# PADG_12077 – Actin, Paracoccidioides brasiliensis [A0A0A0HWK8]

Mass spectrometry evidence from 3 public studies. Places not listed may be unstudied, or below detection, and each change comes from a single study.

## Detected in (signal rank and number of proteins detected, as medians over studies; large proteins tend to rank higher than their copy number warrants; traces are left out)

- cultured cells	rank 45 of 1000 (2 studies, 26 to 64)
- yeast cells	rank 60 of 1200 (1 study)

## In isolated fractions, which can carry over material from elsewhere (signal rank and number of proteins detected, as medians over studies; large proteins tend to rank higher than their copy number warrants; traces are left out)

- cultured cells, extracellular vesicles	rank 5 of 660 (1 study)